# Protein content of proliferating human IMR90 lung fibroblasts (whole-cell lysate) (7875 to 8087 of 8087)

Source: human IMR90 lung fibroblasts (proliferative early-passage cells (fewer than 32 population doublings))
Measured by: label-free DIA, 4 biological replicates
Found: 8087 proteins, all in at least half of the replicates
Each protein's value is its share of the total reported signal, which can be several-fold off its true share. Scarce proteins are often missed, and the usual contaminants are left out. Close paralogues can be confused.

| gene | description | abundance (ppm) |
| --- | --- | --- |
| ETV3 | ETS translocation variant 3 | 0.029 |
| NRIP1 | Nuclear receptor-interacting protein 1 | 0.029 |
| TBC1D22B | TBC1 domain family member 22B | 0.029 |
| PPIP5K1 | Inositol hexakisphosphate and diphosphoinositol-pentakisphosphate kinase 1 | 0.029 |
| PCDHGA10 | Protocadherin gamma-A10 | 0.029 |
| STRIP2 | Striatin-interacting protein 2 | 0.028 |
| ACSS3 | Acyl-CoA synthetase short-chain family member 3, mitochondrial | 0.028 |
| SOS2 | Son of sevenless homolog 2 | 0.028 |
| PCDHGA11 | Protocadherin gamma-A11 | 0.028 |
| PCNX1 | Pecanex-like protein 1 | 0.028 |
| SLC46A1 | Proton-coupled folate transporter | 0.028 |
| KAZN | Kazrin | 0.028 |
| ZBTB9 | Zinc finger and BTB domain-containing protein 9 | 0.028 |
| FAM171B | Protein FAM171B | 0.027 |
| ATP10A | Phospholipid-transporting ATPase VA | 0.027 |
| KIF16B | Kinesin-like protein KIF16B | 0.027 |
| SECISBP2 | Selenocysteine insertion sequence-binding protein 2 | 0.027 |
| WHAMM | WASP homolog-associated protein with actin, membranes and microtubules | 0.027 |
| ESCO2 | N-acetyltransferase ESCO2 | 0.027 |
| PRUNE2 | Protein prune homolog 2 | 0.027 |
| ARHGAP32 | Rho GTPase-activating protein 32 | 0.026 |
| CPB1 | Carboxypeptidase B | 0.026 |
| GNB5 | Guanine nucleotide-binding protein subunit beta-5 | 0.026 |
| PHETA1 | Sesquipedalian-1 | 0.026 |
| DONSON | Protein downstream neighbor of Son | 0.026 |
| EFNB2 | Ephrin-B2 | 0.026 |
| NR2C1 | Nuclear receptor subfamily 2 group C member 1 | 0.025 |
| TPGS1 | Tubulin polyglutamylase complex subunit 1 | 0.025 |
| CDC25B | M-phase inducer phosphatase 2 | 0.025 |
| RNFT2 | E3 ubiquitin-protein ligase RNFT2 | 0.025 |
| MNT | Max-binding protein MNT | 0.025 |
| MAST4 | Microtubule-associated serine/threonine-protein kinase 4 | 0.024 |
| PHYHD1 | Phytanoyl-CoA dioxygenase domain-containing protein 1 | 0.024 |
| GPBP1 | Vasculin | 0.024 |
| MIER3 | Mesoderm induction early response protein 3 | 0.024 |
| JAG1 | Protein jagged-1 | 0.024 |
| RTN1 | Reticulon-1 | 0.024 |
| RNF10 | E3 ubiquitin-protein ligase RNF10 | 0.024 |
| TMSB10 | Thymosin beta-10 | 0.023 |
| FKBPL | FK506-binding protein-like | 0.023 |
| RHBDD1 | Rhomboid-related protein 4 | 0.023 |
| LAMA5 | Laminin subunit alpha-5 | 0.023 |
| RECQL5 | ATP-dependent DNA helicase Q5 | 0.023 |
| PATZ1 | POZ-, AT hook-, and zinc finger-containing protein 1 | 0.023 |
| JAM2 | Junctional adhesion molecule B | 0.023 |
| CA13 | Carbonic anhydrase 13 | 0.023 |
| BCKDHB | 2-oxoisovalerate dehydrogenase subunit beta, mitochondrial | 0.023 |
| RPUSD1 | RNA pseudouridylate synthase domain-containing protein 1 | 0.023 |
| ATRIP | ATR-interacting protein | 0.023 |
| VGLL4 | Transcription cofactor vestigial-like protein 4 | 0.022 |
| PCTP | Phosphatidylcholine transfer protein | 0.022 |
| CCNQ | Cyclin-Q | 0.022 |
| FUT4 | Alpha-(1,3)-fucosyltransferase 4 | 0.022 |
| SLC19A2 | Thiamine transporter 1 | 0.022 |
| NR3C2 | Mineralocorticoid receptor | 0.022 |
| FAM76B | Protein FAM76B | 0.022 |
| OIP5 | Protein Mis18-beta | 0.022 |
| ZNF131 | Zinc finger protein 131 | 0.022 |
| FAM219A | Protein FAM219A | 0.021 |
| PREX1 | Phosphatidylinositol 3,4,5-trisphosphate-dependent Rac exchanger 1 protein | 0.021 |
| CEP135 | Centrosomal protein of 135 kDa | 0.021 |
| KIAA0753 | Protein moonraker | 0.021 |
| RAD51B | DNA repair protein RAD51 homolog 2 | 0.021 |
| YAE1 | Protein YAE1 homolog | 0.021 |
| CLIC3 | Chloride intracellular channel protein 3 | 0.021 |
| TMEM183A | Transmembrane protein 183A | 0.021 |
| ORC1 | Origin recognition complex subunit 1 | 0.02 |
| GLI3 | Transcriptional activator GLI3 | 0.02 |
| GANC | Neutral alpha-glucosidase C | 0.02 |
| CDYL2 | Chromodomain Y-like protein 2 | 0.02 |
| KLF10 | Krueppel-like factor 10 | 0.02 |
| COA1 | Cytochrome c oxidase assembly factor 1 homolog | 0.02 |
| TYRO3 | Tyrosine-protein kinase receptor TYRO3 | 0.02 |
| CENPS | Centromere protein S | 0.02 |
| NKAPD1 | Uncharacterized protein NKAPD1 | 0.02 |
| FLRT3 | Leucine-rich repeat transmembrane protein FLRT3 | 0.019 |
| CCSER2 | Serine-rich coiled-coil domain-containing protein 2 | 0.019 |
| ADAT1 | tRNA-specific adenosine deaminase 1 | 0.019 |
| COP1 | E3 ubiquitin-protein ligase COP1 | 0.019 |
| LMO4 | LIM domain transcription factor LMO4 | 0.019 |
| ZMYM1 | Zinc finger MYM-type protein 1 | 0.018 |
| PIGN | GPI ethanolamine phosphate transferase 1 | 0.018 |
| UBE3D | E3 ubiquitin-protein ligase E3D | 0.018 |
| CCDC82 | Coiled-coil domain-containing protein 82 | 0.018 |
| OMA1 | Metalloendopeptidase OMA1, mitochondrial | 0.018 |
| AEBP1 | Adipocyte enhancer-binding protein 1 | 0.018 |
| FBXW5 | F-box/WD repeat-containing protein 5 | 0.018 |
| RFWD3 | E3 ubiquitin-protein ligase RFWD3 | 0.018 |
| S100PBP | S100P-binding protein | 0.017 |
| ANKRD35 | Ankyrin repeat domain-containing protein 35 | 0.017 |
| RFXAP | Regulatory factor X-associated protein | 0.017 |
| VPS9D1 | VPS9 domain-containing protein 1 | 0.017 |
| MIS18BP1 | Mis18-binding protein 1 | 0.017 |
| NCOA1 | Nuclear receptor coactivator 1 | 0.017 |
| SLC25A44 | Solute carrier family 25 member 44 | 0.017 |
| ADIPOR1 | Adiponectin receptor protein 1 | 0.017 |
| TCF4 | Transcription factor 4 | 0.017 |
| VEPH1 | Ventricular zone-expressed PH domain-containing protein homolog 1 | 0.017 |
| NPAT | Protein NPAT | 0.016 |
| PBX3 | Pre-B-cell leukemia transcription factor 3 | 0.016 |
| METTL25 | Probable methyltransferase-like protein 25 | 0.016 |
| CLOCK | Circadian locomoter output cycles protein kaput | 0.016 |
| USP30 | Ubiquitin carboxyl-terminal hydrolase 30 | 0.016 |
| ZC3H10 | Zinc finger CCCH domain-containing protein 10 | 0.016 |
| BTRC | F-box/WD repeat-containing protein 1A | 0.016 |
| DGKI | Diacylglycerol kinase iota | 0.016 |
| CCDC149 | Coiled-coil domain-containing protein 149 | 0.016 |
| TUB | Tubby protein homolog | 0.015 |
| ZNF444 | Zinc finger protein 444 | 0.015 |
| BTBD10 | BTB/POZ domain-containing protein 10 | 0.015 |
| KIT | Mast/stem cell growth factor receptor Kit | 0.015 |
| NKAP | NF-kappa-B-activating protein | 0.015 |
| C18orf32 | UPF0729 protein C18orf32 | 0.015 |
| PHLPP2 | PH domain leucine-rich repeat-containing protein phosphatase 2 | 0.014 |
| KLHL26 | Kelch-like protein 26 | 0.014 |
| MEGF9 | Multiple epidermal growth factor-like domains protein 9 | 0.013 |
| JADE3 | Protein Jade-3 | 0.013 |
| PROSER2 | Proline and serine-rich protein 2 | 0.013 |
| SIKE1 | Suppressor of IKBKE 1 | 0.013 |
| NIPA1 | Magnesium transporter NIPA1 | 0.013 |
| CDCA7 | Cell division cycle-associated protein 7 | 0.013 |
| PWWP3A | PWWP domain-containing DNA repair factor 3A | 0.013 |
| ZNF385A | Zinc finger protein 385A | 0.013 |
| GPBP1L1 | Vasculin-like protein 1 | 0.013 |
| AEN | Apoptosis-enhancing nuclease | 0.013 |
| SGO2 | Shugoshin 2 | 0.012 |
| KCTD15 | BTB/POZ domain-containing protein KCTD15 | 0.012 |
| SLC22A4 | Solute carrier family 22 member 4 | 0.012 |
| ECHDC3 | Enoyl-CoA hydratase domain-containing protein 3, mitochondrial | 0.012 |
| ALDH1A3 | Retinaldehyde dehydrogenase 3 | 0.012 |
| TMEM242 | Transmembrane protein 242 | 0.012 |
| PRDM2 | PR domain zinc finger protein 2 | 0.012 |
| GRAMD4 | GRAM domain-containing protein 4 | 0.012 |
| CINP | Cyclin-dependent kinase 2-interacting protein | 0.012 |
| KCNJ8 | ATP-sensitive inward rectifier potassium channel 8 | 0.012 |
| HEPH | Hephaestin | 0.011 |
| LNX2 | Ligand of Numb protein X 2 | 0.011 |
| RNF166 | E3 ubiquitin-protein ligase RNF166 | 0.011 |
| SATB2 | DNA-binding protein SATB2 | 0.011 |
| GPATCH2 | G patch domain-containing protein 2 | 0.011 |
| TNFAIP1 | BTB/POZ domain-containing adapter for CUL3-mediated RhoA degradation protein 2 | 0.011 |
| PRKAA2 | 5'-AMP-activated protein kinase catalytic subunit alpha-2 | 0.011 |
| RLIM | E3 ubiquitin-protein ligase RLIM | 0.011 |
| TASP1 | Threonine aspartase 1 | 0.011 |
| MMP24OS | Protein MMP24OS | 0.01 |
| PLCL2 | Inactive phospholipase C-like protein 2 | 0.01 |
| HASPIN | Serine/threonine-protein kinase haspin | 0.01 |
| L1RE1 | LINE-1 retrotransposable element ORF1 protein | 0.0096 |
| DOT1L | Histone-lysine N-methyltransferase, H3 lysine-79 specific | 0.0096 |
| CCDC14 | Coiled-coil domain-containing protein 14 | 0.0094 |
| ESPL1 | Separin | 0.0094 |
| HIPK2 | Homeodomain-interacting protein kinase 2 | 0.0094 |
| SLC4A8 | Electroneutral sodium bicarbonate exchanger 1 | 0.0094 |
| CCNE1 | G1/S-specific cyclin-E1 | 0.0093 |
| TTC33 | Tetratricopeptide repeat protein 33 | 0.0093 |
| STIL | SCL-interrupting locus protein | 0.0091 |
| KLHL18 | Kelch-like protein 18 | 0.0091 |
| GTF2IRD1 | General transcription factor II-I repeat domain-containing protein 1 | 0.009 |
| UBN2 | Ubinuclein-2 | 0.0089 |
| CDK2AP1 | Cyclin-dependent kinase 2-associated protein 1 | 0.0085 |
| MSANTD4 | Myb/SANT-like DNA-binding domain-containing protein 4 | 0.0083 |
| ZFHX3 | Zinc finger homeobox protein 3 | 0.0082 |
| FOXO3B | Forkhead box protein O3B | 0.008 |
| AMOT | Angiomotin | 0.008 |
| BBS1 | BBSome complex member BBS1 | 0.0079 |
| SNCAIP | Synphilin-1 | 0.0077 |
| CARMIL2 | Capping protein, Arp2/3 and myosin-I linker protein 2 | 0.0073 |
| COMMD3-BMI1 | Polycomb complex protein BMI-1 | 0.0072 |
| ATP13A2 | Polyamine-transporting ATPase 13A2 | 0.0072 |
| SMAD9 | Mothers against decapentaplegic homolog 9 | 0.0071 |
| RNF6 | E3 ubiquitin-protein ligase RNF6 | 0.0069 |
| FBXL17 | F-box/LRR-repeat protein 17 | 0.0067 |
| hCG_2039718 | HCG2039718, isoform CRA_g | 0.0062 |
| SESN1 | Sestrin-1 | 0.0062 |
| KIAA0586 | Protein TALPID3 | 0.006 |
| HOXB4 | Homeobox protein Hox-B4 | 0.0059 |
| MLX | Max-like protein X | 0.0059 |
| ADAMTSL1 | ADAMTS-like protein 1 | 0.0058 |
| S100A14 | Protein S100-A14 | 0.0057 |
| ZHX2 | Zinc fingers and homeoboxes protein 2 | 0.0056 |
| HMGXB3 | HMG domain-containing protein 3 | 0.0056 |
| PPP1R12B | Protein phosphatase 1 regulatory subunit 12B | 0.0054 |
| CNNM2 | Metal transporter CNNM2 | 0.0053 |
| SKIL | Ski-like protein | 0.0052 |
| MAPDA | N6-Methyl-AMP deaminase | 0.005 |
| IFIH1 | Interferon-induced helicase C domain-containing protein 1 | 0.0049 |
| SLC35D2 | Nucleotide sugar transporter SLC35D2 | 0.0049 |
| NBEAL2 | Neurobeachin-like protein 2 | 0.0048 |
| CPED1 | Cadherin-like and PC-esterase domain-containing protein 1 | 0.0048 |
| CDKN1B | Cyclin-dependent kinase inhibitor 1B | 0.0048 |
| CDKL5 | Cyclin-dependent kinase-like 5 | 0.0046 |
| NXT2 | NTF2-related export protein 2 | 0.0044 |
| NAA80 | N-alpha-acetyltransferase 80 | 0.0042 |
| COMTD1 | Catechol O-methyltransferase domain-containing protein 1 | 0.0041 |
| OTUD3 | OTU domain-containing protein 3 | 0.0041 |
| AFF1 | AF4/FMR2 family member 1 | 0.0038 |
| GABBR2 | Gamma-aminobutyric acid type B receptor subunit 2 | 0.0038 |
| CENPO | Centromere protein O | 0.0037 |
| CEP112 | Centrosomal protein of 112 kDa | 0.0036 |
| TMEM135 | Transmembrane protein 135 | 0.0036 |
| CCNI | Cyclin-I | 0.0034 |
| ZNF324 | Zinc finger protein 324A | 0.0033 |
| CHST7 | Carbohydrate sulfotransferase 7 | 0.0024 |
| ARHGAP39 | Rho GTPase-activating protein 39 | 0.0023 |
| ATXN7L3 | Ataxin-7-like protein 3 | 0.0022 |
| BCL7B | B-cell CLL/lymphoma 7 protein family member B | 0.002 |
| DET1 | DET1 homolog | 0.002 |
| MDK | Midkine | 0.0019 |
| IFT43 | Intraflagellar transport protein 43 homolog | 0.0018 |
| PXYLP1 | 2-phosphoxylose phosphatase 1 | 0.0017 |
| KIF18A | Kinesin-like protein KIF18A | 0.0016 |
| KIZ | Centrosomal protein kizuna | 0.0014 |
| RUBCN | Run domain Beclin-1-interacting and cysteine-rich domain-containing protein | 0.001 |